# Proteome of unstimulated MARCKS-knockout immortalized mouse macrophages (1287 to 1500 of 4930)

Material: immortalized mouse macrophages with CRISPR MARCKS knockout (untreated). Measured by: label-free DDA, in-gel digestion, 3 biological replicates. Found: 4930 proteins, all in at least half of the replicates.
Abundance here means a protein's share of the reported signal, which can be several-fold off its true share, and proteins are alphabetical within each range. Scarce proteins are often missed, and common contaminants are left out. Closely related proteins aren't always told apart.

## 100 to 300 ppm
Abr
Actl6a
Afg3l2
Alox5ap
Ap2m1
Araf
Arf6
Asl
Atg3
Atm
Atp5f1d
Brix1
Capns1
Cbx5
Ccdc93
Colgalt1
Ctnnd1
Cyp20a1
Cyp51a1
Dcxr
Ddx24
Ddx47
Ddx56
Eif1
Eif3k
Far1
Gmds
Hgh1
Hpcal1
Idi1
Ilk
Ivd
Larp4
Magoh
Mov10
Mpp1
Mtch2
Nans
Ncoa5
Nol6
Nudt21
Nup210
Oxsr1
Paat
Pdhx
Pelp1
Poldip2
Ppp3ca
Prpsap2
Prune1
Psph
Ptbp3
Ptpa
Rbm8a
Rnaseh2b
Rragc
S100a13
Shtn1
Snrpb2
Snx27
Srsf9
Stat3
Tars2
Tcerg1
Thrap3
Thumpd1
Tial1
Tra2b
Trmt6
Ubtf
Usp9x
Utp15
Vps33a
Wdfy4
Wdr77
Ykt6

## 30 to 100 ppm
Acat2
Acp6
Adprh
Agk
Aimp2
Ankrd28
Ankrd52
Arl1
Armh3
Atp5mf
Atp6v0c
Bag6
Baz1b
Bst2
Bysl
C1qc
Cd44
Cdk18
Cdv3
Ciao3
Clint1
Clns1a
Cnpy2
Cops7a
Cops8
Cox5b
Crnkl1
Csnk2b
Ctsc
Cul4b
Cul5
Cyth4
Dap3
Dbt
Dcps
Ddx20
Ddx52
Ebna1bp2
Edc4
Efl1
Elac2
Erap1
Fkbp5
Gba1
Ggps1
Glo1
Gmip
Gns
Gphn
Gpt
Gyg1
Hibch
Hmgcl
Hnrnph2
Hnrnpul2
Impdh1
Itga4
Lamp1
Lbr
Lipa
Lmf2
Lsg1
Med30
Mrpl37
Mrps28
Msh6
Mtpn
Myo1c
Myo1f
Ndufa8
Nfs1
Nip7
Nisch
Nmral1
Noc4l
Npl
Nup133
Nup160
Opa1
Pabpn1
Pdcd6
Pgm2
Pnn
Poldip3
Polr1a
Polr1b
Ppp1r18
Ppp4r3a
Ppp5c
Ppp6r1
Prkag1
Prps1
Prrc2c
Psmd4
Psmg1
Pspc1
Ptges3
Ptgr2
Ptpn23
Qki
Rab3gap1
Rad18
Rbm26
Rnmt
Rock2
Rprd1b
Rps6ka3
Rrp12
Rtn3
Scfd1
Sdcbp
Sgta
Sh3pxd2b
Slc25a24
Smyd3
Son
Spcs2
Sqstm1
Srp14
Srp54
Srpra
Srrm1
Stmn1
Sub1
Tbc1d15
Tmem43
Tmod3
Tmsb4x
Tollip
Trappc12
Trnt1
Uba6
Ube2c
Uchl3
Usp15
Utp14a
Vrk1
Ythdf3